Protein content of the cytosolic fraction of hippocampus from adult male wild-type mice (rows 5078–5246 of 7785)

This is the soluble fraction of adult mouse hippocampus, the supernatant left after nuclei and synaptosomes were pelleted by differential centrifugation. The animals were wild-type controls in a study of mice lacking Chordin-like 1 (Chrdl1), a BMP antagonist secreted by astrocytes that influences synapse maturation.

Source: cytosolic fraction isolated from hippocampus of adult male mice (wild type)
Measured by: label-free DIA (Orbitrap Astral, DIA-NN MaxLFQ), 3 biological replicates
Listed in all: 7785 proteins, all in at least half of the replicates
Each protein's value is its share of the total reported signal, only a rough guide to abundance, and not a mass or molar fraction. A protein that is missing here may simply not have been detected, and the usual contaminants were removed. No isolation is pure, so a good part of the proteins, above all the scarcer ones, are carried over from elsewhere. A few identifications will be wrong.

Small ribosomal subunit protein bS6m (Mrps6) [P58064]: 4 ppm, found in 2 of 3, usual location: mitochondrion; Ankyrin repeat and SAM domain-containing protein 3 (Anks3) [Q9CZK6]: 4 ppm, usual location: cell projection and cilium; Thiosulfate sulfurtransferase/rhodanese-like domain-containing protein 3 (Tstd3) [Q9D0B5]: 4 ppm, found in 2 of 3; Small ribosomal subunit protein mS31 (Mrps31) [Q61733]: 4 ppm, found in 2 of 3, usual location: mitochondrion; ER membrane protein complex subunit 10 (Emc10) [Q3TAS6]: 4 ppm, usual location: secreted and endoplasmic reticulum; GDP-Man:Man(3)GlcNAc(2)-PP-Dol alpha-1,2-mannosyltransferase (Alg11) [Q3TZM9]: 4 ppm, usual location: endoplasmic reticulum; BTB/POZ domain-containing protein 9 (Btbd9) [Q8C726]: 4 ppm; Manganese-dependent ADP-ribose/CDP-alcohol diphosphatase (Adprm) [Q99KS6]: 4 ppm; Ribosome-recycling factor, mitochondrial (Mrrf) [Q9D6S7]: 4 ppm, found in 2 of 3, usual location: mitochondrion; Phosphatidylglycerophosphatase and protein-tyrosine phosphatase 1 (Ptpmt1) [Q66GT5]: 3.9 ppm, usual location: mitochondrion; Glutamate receptor ionotropic, delta-1 (Grid1) [Q61627]: 3.9 ppm, usual location: postsynaptic cell membrane; Run domain Beclin-1-interacting and cysteine-rich domain-containing protein (Rubcn) [Q80U62]: 3.9 ppm, found in 2 of 3, usual location: late endosome and lysosome; Ubiquinone biosynthesis O-methyltransferase, mitochondrial (Coq3) [Q8BMS4]: 3.9 ppm, found in 2 of 3, usual location: mitochondrion.
Protein ARK2N (Ark2n) [Q8BH50]: 3.9 ppm, usual location: nucleus; DNA topoisomerase 1 (Top1) [Q04750]: 3.9 ppm, usual location: nucleus and nucleolus; Klotho (Kl) [O35082]: 3.9 ppm, found in 2 of 3, usual location: cell membrane and apical cell membrane; NADPH-dependent 3-demethoxyubiquinone 3-hydroxylase, mitochondrial (Coq7) [P97478]: 3.9 ppm, found in 2 of 3, usual location: mitochondrion; Capping protein, Arp2/3 and myosin-I linker protein 3 (Carmil3) [Q3UFQ8]: 3.9 ppm, usual location: cytoplasm and cell membrane; Malonyl-CoA decarboxylase, mitochondrial (Mlycd) [Q99J39]: 3.9 ppm, usual location: cytoplasm and mitochondrion; Glutathione S-transferase A2 (Gsta2) [P10648]: 3.9 ppm; tRNA-splicing endonuclease subunit Sen34 (Tsen34) [Q8BMZ5]: 3.9 ppm, usual location: nucleus and nucleolus; Nuclear factor 1 A-type (Nfia) [Q02780]: 3.9 ppm, usual location: nucleus; Storkhead-box protein 2 (Stox2) [Q499E5]: 3.9 ppm; 1-phosphatidylinositol 4,5-bisphosphate phosphodiesterase beta-3 (Plcb3) [P51432]: 3.9 ppm, usual location: cytoplasm and membrane; Annexin A1 (Anxa1) [P10107]: 3.9 ppm, usual location: nucleus and cytoplasm; Mapk-regulated corepressor-interacting protein 1 (Mcrip1) [Q3UGS4]: 3.9 ppm, usual location: nucleus and cytoplasm.
Transmembrane and coiled-coil domain protein 3 (Tmcc3) [Q8R310]: 3.9 ppm, usual location: endoplasmic reticulum; GPI-anchor transamidase component PIGU (Pigu) [Q8K358]: 3.9 ppm, usual location: endoplasmic reticulum; Dynein light chain Tctex-type 1 (Dynlt1) [P51807]: 3.9 ppm, usual location: Golgi and cytoplasm; Neuroligin-1 (Nlgn1) [Q99K10]: 3.9 ppm, usual location: cell membrane and postsynaptic density; Kbtbd7: 3.9 ppm; Choline O-acetyltransferase (Chat) [Q03059]: 3.9 ppm; Endoplasmic reticulum lectin 1 (Erlec1) [Q8VEH8]: 3.9 ppm, usual location: endoplasmic reticulum; Transient receptor potential cation channel subfamily V member 4 (Trpv4) [Q9EPK8]: 3.9 ppm, found in 2 of 3, usual location: cell membrane and apical cell membrane; SH3 and cysteine-rich domain-containing protein 2 (Stac2) [Q8R1B0]: 3.9 ppm, usual location: cytoplasm and cytosol; Endoplasmic reticulum-Golgi intermediate compartment protein 2 (Ergic2) [Q9CR89]: 3.9 ppm, usual location: endoplasmic reticulum and Golgi; Dual specificity mitogen-activated protein kinase kinase 5 (Map2k5) [Q9WVS7]: 3.9 ppm, usual location: cytoplasm; Pre-mRNA-processing factor 40 homolog B (Prpf40b) [Q80W14]: 3.9 ppm, usual location: nucleus; Glutathione S-transferase Mu 6 (Gstm6) [O35660]: 3.9 ppm, usual location: cytoplasm.
Ectonucleoside triphosphate diphosphohydrolase 5 (Entpd5) [Q9WUZ9]: 3.9 ppm, usual location: endoplasmic reticulum and secreted; Peptidyl-prolyl cis-trans isomerase NIMA-interacting 4 (Pin4) [Q9CWW6]: 3.9 ppm, usual location: nucleus and nucleolus; Protein unc-13 homolog B (Unc13b) [Q9Z1N9]: 3.9 ppm, usual location: cytoplasm and membrane; Protein KTI12 homolog (Kti12) [Q9D1R2]: 3.9 ppm; Glutamate carboxypeptidase 2 (Folh1) [O35409]: 3.9 ppm, usual location: cell membrane; Solute carrier family 12 member 9 (Slc12a9) [Q99MR3]: 3.9 ppm, usual location: cell membrane and lysosome; Focadhesin (Focad) [A2AKG8]: 3.8 ppm, usual location: cell junction and focal adhesion; Nuclear pore complex protein Nup85 (Nup85) [Q8R480]: 3.8 ppm, usual location: nucleus and nuclear pore complex; Chondroitin sulfate proteoglycan 4 (Cspg4) [Q8VHY0]: 3.8 ppm, usual location: cell membrane and apical cell membrane; Ankyrin repeat domain-containing protein 34B (Ankrd34b) [Q3UUF8]: 3.8 ppm, usual location: cytoplasm and nucleus; Thymidine kinase 2, mitochondrial (Tk2) [Q9R088]: 3.8 ppm, found in 2 of 3, usual location: mitochondrion; Alpha-aminoadipic semialdehyde synthase, mitochondrial (Aass) [Q99K67]: 3.8 ppm, found in 2 of 3, usual location: mitochondrion; Gap junction beta-6 protein (Gjb6) [P70689]: 3.8 ppm, found in 2 of 3, usual location: cell membrane and cell junction.
Polymerase delta-interacting protein 3 (Poldip3) [Q8BG81]: 3.8 ppm, usual location: nucleus and cytoplasm; Arginine/serine-rich protein PNISR (Pnisr) [A2AJT4]: 3.8 ppm, usual location: nucleus; Trophoblast glycoprotein (Tpbg) [Q9Z0L0]: 3.8 ppm, usual location: cell membrane; Epididymis-specific alpha-mannosidase (Man2b2) [O54782]: 3.8 ppm, usual location: secreted; KICSTOR complex protein kaptin (Kptn) [Q8VCX6]: 3.8 ppm, usual location: lysosome and cell projection; Transmembrane protein 254 (Tmem254) [P0DN89]: 3.8 ppm, usual location: membrane; Junctional cadherin 5-associated protein (Jcad) [Q5DTX6]: 3.8 ppm, usual location: cell junction and adherens junction; Partitioning defective 3 homolog (Pard3) [Q99NH2]: 3.8 ppm, usual location: cytoplasm and endomembrane system; Ephrin type-A receptor 5 (Epha5) [Q60629]: 3.8 ppm, usual location: cell membrane and cell projection; Protein fem-1 homolog B (Fem1b) [Q9Z2G0]: 3.8 ppm, usual location: cytoplasm and nucleus; 3',5'-cyclic-AMP phosphodiesterase 7B (Pde7b) [Q9QXQ1]: 3.8 ppm; Pre-mRNA-processing factor 39 (Prpf39) [Q8K2Z2]: 3.8 ppm, usual location: nucleus; Phosphatidate cytidylyltransferase, mitochondrial (Tamm41) [Q3TUH1]: 3.8 ppm, found in 2 of 3, usual location: mitochondrion.
Nucleolar protein 16 (Nop16) [Q9CPT5]: 3.8 ppm, usual location: nucleus and nucleolus; RING finger protein 112 (Rnf112) [Q96DY5]: 3.8 ppm, usual location: membrane and cytoplasm; Cullin-9 (Cul9) [Q80TT8]: 3.8 ppm, usual location: cytoplasm; Myomegalin (Pde4dip) [Q80YT7]: 3.8 ppm, usual location: cytoplasm and cytoskeleton; Catechol O-methyltransferase domain-containing protein 1 (Comtd1) [Q8BIG7]: 3.8 ppm, usual location: membrane; Regulating synaptic membrane exocytosis protein 2 (Rims2) [Q9EQZ7]: 3.8 ppm, usual location: synapse and synaptosome; von Willebrand factor A domain-containing protein 5A (AW551984): 3.8 ppm; WD repeat-containing protein 35 (Wdr35) [Q8BND3]: 3.8 ppm, usual location: cytoplasm and cytoskeleton; Intraflagellar transport protein 70B (Ift70b) [Q9CY00]: 3.8 ppm, usual location: cell projection and cilium; Neuronal tyrosine-phosphorylated phosphoinositide-3-kinase adapter 2 (Nyap2) [Q8BM65]: 3.8 ppm; Son of sevenless homolog 2 (Sos2) [Q02384]: 3.8 ppm; Membrane-associated guanylate kinase, WW and PDZ domain-containing protein 3 (Magi3) [Q9EQJ9]: 3.8 ppm, usual location: cell membrane and cell junction; Translocation protein SEC63 homolog (Sec63) [Q8VHE0]: 3.8 ppm, usual location: endoplasmic reticulum.
Lysosomal acid glucosylceramidase (Gba1) [P17439]: 3.8 ppm, usual location: lysosome; Kelch-like protein 9 (Klhl9) [Q6ZPT1]: 3.8 ppm; EH domain-containing protein 2 (Ehd2) [Q8BH64]: 3.7 ppm, usual location: cell membrane and membrane; Serine/threonine-protein phosphatase 2B catalytic subunit gamma isoform (Ppp3cc) [P48455]: 3.7 ppm, usual location: mitochondrion; Phospholipid-transporting ATPase 11C (Atp11c) [Q9QZW0]: 3.7 ppm, usual location: cell membrane and endoplasmic reticulum; Pcdhga2: 3.7 ppm; Beta-parvin (Parvb) [Q9ES46]: 3.7 ppm, usual location: cell junction and focal adhesion; CD44 antigen (Cd44) [P15379]: 3.7 ppm, usual location: cell membrane and cell projection; Glutamate receptor-interacting protein 1 (Grip1) [Q925T6]: 3.7 ppm, usual location: membrane and cytoplasmic vesicle; Ectonucleoside triphosphate diphosphohydrolase 1 (Entpd1) [P55772]: 3.7 ppm, usual location: membrane and caveola; Semaphorin-4D (Sema4d) [O09126]: 3.7 ppm, usual location: cell membrane; NAD(P)H oxidoreductase RTN4IP1, mitochondrial (Rtn4ip1) [Q924D0]: 3.7 ppm, found in 2 of 3, usual location: mitochondrion; BMP/retinoic acid-inducible neural-specific protein 2 (Brinp2) [Q6DFY8]: 3.7 ppm, usual location: secreted.
Cell surface glycoprotein MUC18 (Mcam) [Q8R2Y2]: 3.7 ppm, usual location: membrane; Protein eva-1 homolog A (Eva1a) [Q91WM6]: 3.7 ppm, usual location: endoplasmic reticulum and lysosome; DNA mismatch repair protein Msh2 (Msh2) [P43247]: 3.7 ppm, usual location: nucleus and chromosome; DnaJ homolog subfamily C member 2 (Dnajc2) [P54103]: 3.7 ppm, usual location: nucleus and cytoplasm; Wdr17: 3.7 ppm; Iron-sulfur cluster co-chaperone protein HscB (Hscb) [Q8K3A0]: 3.7 ppm, found in 2 of 3, usual location: cytoplasm and mitochondrion; 5'-AMP-activated protein kinase subunit beta-1 (Prkab1) [Q9R078]: 3.7 ppm; RRP12-like protein (Rrp12) [Q6P5B0]: 3.7 ppm, usual location: nucleus and nucleolus; Neuronal migration protein doublecortin (Dcx) [O88809]: 3.7 ppm, usual location: cytoplasm and cell projection; F-box-like/WD repeat-containing protein TBL1X (Tbl1x) [Q9QXE7]: 3.7 ppm, usual location: nucleus; Nuclear factor of activated T-cells 5 (Nfat5) [Q9WV30]: 3.7 ppm, usual location: nucleus and cytoplasm; N-acetylaspartate synthetase (Nat8l) [Q3UGX3]: 3.7 ppm, usual location: cytoplasm and microsome membrane; Sgsh: 3.7 ppm.
Peptidyl-prolyl cis-trans isomerase E (Ppie) [Q9QZH3]: 3.7 ppm, usual location: nucleus; GATOR1 complex protein NPRL3 (Nprl3) [Q8VIJ8]: 3.7 ppm, usual location: lysosome; Dihydroxyacetone phosphate acyltransferase (Gnpat) [P98192]: 3.7 ppm, usual location: peroxisome; ATP-dependent RNA helicase SUPV3L1, mitochondrial (Supv3l1) [Q80YD1]: 3.7 ppm, found in 2 of 3, usual location: nucleus and mitochondrion; Gem-associated protein 6 (Gemin6) [Q9CX53]: 3.7 ppm, usual location: nucleus and nucleoplasm; Integrin alpha-6 (Itga6) [Q61739]: 3.7 ppm, usual location: cell membrane; Volume-regulated anion channel subunit LRRC8C (Lrrc8c) [Q8R502]: 3.7 ppm, usual location: cell membrane and endoplasmic reticulum; BTB/POZ domain-containing protein 1 (Btbd1) [P58544]: 3.7 ppm, usual location: cytoplasm; Bifunctional polynucleotide phosphatase/kinase (Pnkp) [Q9JLV6]: 3.7 ppm, usual location: nucleus; RING finger protein unkempt homolog (Unk) [Q8BL48]: 3.7 ppm, usual location: cytoplasm; Diphthine--ammonia ligase (Dph6) [Q9CQ28]: 3.7 ppm; Prominin-1 (Prom1) [O54990]: 3.7 ppm, usual location: apical cell membrane and cell projection; Striatin-interacting proteins 2 (Strip2) [Q8C9H6]: 3.7 ppm, usual location: cytoplasm.
Cytotoxic granule associated RNA binding protein TIA1 (Tia1) [P52912]: 3.7 ppm, usual location: nucleus and cytoplasm; Paxillin (Pxn) [Q8VI36]: 3.6 ppm, usual location: cytoplasm and cytoskeleton; Proteolipid protein 2 (Plp2) [Q9R1Q7]: 3.6 ppm, usual location: membrane; Fibronectin type-III domain-containing protein 3A (Fndc3a) [Q8BX90]: 3.6 ppm, usual location: Golgi; Integrator complex subunit 3 (Ints3) [Q7TPD0]: 3.6 ppm, usual location: nucleus and cytoplasm; Galactocerebrosidase (Galc) [P54818]: 3.6 ppm, usual location: lysosome; Prefoldin subunit 6 (Pfdn6) [Q03958]: 3.6 ppm; Secretogranin-1 (Chgb) [P16014]: 3.6 ppm, usual location: secreted; Tomoregulin-2 (Tmeff2) [Q9QYM9]: 3.6 ppm, found in 2 of 3, usual location: membrane; Transcription termination factor 2, mitochondrial (Mterf2) [Q8BKY8]: 3.6 ppm, found in 2 of 3, usual location: mitochondrion; Macrophage colony-stimulating factor 1 receptor (Csf1r) [P09581]: 3.6 ppm, usual location: cell membrane; Immunoglobulin superfamily member 11 (Igsf11) [P0C673]: 3.6 ppm, usual location: cell membrane; Receptor-type tyrosine-protein phosphatase mu (Ptprm) [P28828]: 3.6 ppm, usual location: cell membrane.
Formin-binding protein 1-like (Fnbp1l) [Q8K012]: 3.6 ppm, usual location: cytoplasm and cytoskeleton; Cyclin-T1 (Ccnt1) [Q9QWV9]: 3.6 ppm, usual location: nucleus; Zinc finger MIZ domain-containing protein 2 (Zmiz2) [Q8CIE2]: 3.6 ppm, usual location: nucleus; Sprouty-related, EVH1 domain-containing protein 1 (Spred1) [Q924S8]: 3.6 ppm, usual location: cell membrane and membrane; Alpha-taxilin (Txlna) [Q6PAM1]: 3.6 ppm; BCL2/adenovirus E1B 19 kDa protein-interacting protein 3 (Bnip3) [O55003]: 3.6 ppm, found in 2 of 3, usual location: mitochondrion; Signal recognition particle receptor subunit alpha (Srpra) [Q9DBG7]: 3.6 ppm, usual location: endoplasmic reticulum; YLP motif-containing protein 1 (Ylpm1) [Q9R0I7]: 3.6 ppm, usual location: nucleus; Transmembrane protein 245 (Tmem245) [B1AZA5]: 3.6 ppm, usual location: membrane; Actin-binding protein WASF2 (Wasf2) [Q8BH43]: 3.6 ppm, usual location: cytoplasm and cytoskeleton; Histone-lysine N-methyltransferase SETDB1 (Setdb1) [O88974]: 3.6 ppm, usual location: nucleus and chromosome; Zinc finger CCCH domain-containing protein 4 (Zc3h4) [Q6ZPZ3]: 3.6 ppm, usual location: chromosome; Rho guanine nucleotide exchange factor 1 (Arhgef1) [Q61210]: 3.6 ppm, usual location: cytoplasm and membrane.
DnaJ homolog subfamily C member 24 (Dnajc24) [Q91ZF0]: 3.6 ppm, usual location: cytoplasm and cytoskeleton; Voltage-dependent N-type calcium channel subunit alpha-1B (Cacna1b) [O55017]: 3.6 ppm, usual location: membrane; Zfr2: 3.6 ppm; Early estrogen-induced gene 1 protein (Eeig1) [Q78T81]: 3.5 ppm, usual location: nucleus and cytoplasm; BTB/POZ domain-containing protein KCTD21 (Kctd21) [Q3URF8]: 3.5 ppm; Phosphatidylcholine transfer protein (Pctp) [P53808]: 3.5 ppm, usual location: cytoplasm; Anoctamin-10 (Ano10) [Q8BH79]: 3.5 ppm, usual location: cell membrane; Receptor-type tyrosine-protein phosphatase U (Ptpru) [B1AUH1]: 3.5 ppm, usual location: cell junction and cell membrane; Glucose-fructose oxidoreductase domain-containing protein 2 (Gfod2) [Q9CYH5]: 3.5 ppm, usual location: secreted and extracellular space; 2-(3-amino-3-carboxypropyl)histidine synthase subunit 1 (Dph1) [Q5NCQ5]: 3.5 ppm, usual location: nucleus and cytoplasm; tRNA endonuclease ANKZF1 (Ankzf1) [Q80UU1]: 3.5 ppm, usual location: cytoplasm; A-type voltage-gated potassium channel KCND3 (Kcnd3) [Q9Z0V1]: 3.5 ppm, usual location: cell membrane and sarcolemma; E3 ubiquitin-protein ligase RNF170 (Rnf170) [Q8CBG9]: 3.5 ppm, usual location: endoplasmic reticulum.
Phospholipase A and acyltransferase 3 (Plaat3) [Q8R3U1]: 3.5 ppm, usual location: cell membrane and cytoplasm; Transient receptor potential cation channel subfamily V member 2 (Trpv2) [Q9WTR1]: 3.5 ppm, usual location: cell membrane and cytoplasm; Phosphopantothenoylcysteine decarboxylase (Ppcdc) [Q8BZB2]: 3.5 ppm; SLIT and NTRK-like protein 5 (Slitrk5) [Q810B7]: 3.5 ppm, usual location: membrane; Peptidyl-prolyl cis-trans isomerase G (Ppig) [A2AR02]: 3.5 ppm, usual location: nucleus; Selenoprotein F (Selenof) [Q9ERR7]: 3.5 ppm, usual location: endoplasmic reticulum; Teneurin-3 (Tenm3) [Q9WTS6]: 3.5 ppm, usual location: cell membrane and cell projection; Glycoprotein endo-alpha-1,2-mannosidase (Manea) [Q6NXH2]: 3.5 ppm, found in 2 of 3, usual location: Golgi; Sigma non-opioid intracellular receptor 1 (Sigmar1) [O55242]: 3.5 ppm, usual location: nucleus and cytoplasmic vesicle; tRNA (cytosine(72)-C(5))-methyltransferase NSUN6 (Nsun6) [Q7TS68]: 3.5 ppm, usual location: cytoplasm; Sec14l3: 3.5 ppm; Coiled-coil domain-containing protein 97 (Ccdc97) [Q9DBT3]: 3.5 ppm, usual location: nucleus; Protein phosphatase 1 regulatory subunit 14C (Ppp1r14c) [Q8R4S0]: 3.5 ppm, usual location: endomembrane system.